H1 histone family, member X (h1fx), Danio rerio [F1QY27]

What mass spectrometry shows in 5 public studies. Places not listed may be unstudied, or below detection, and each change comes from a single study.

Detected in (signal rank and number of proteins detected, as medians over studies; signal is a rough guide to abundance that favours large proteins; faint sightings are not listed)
- endothelial cells | #280 of 2000 (1 study)
- embryo | #1100 of 7700 (1 study)
- larva | #670 of 1300 (1 study)
- atrium | #1400 of 5300 (1 study)
- ventricle | #1500 of 5000 (1 study)
- larval trunk | #2200 of 5700 (1 study)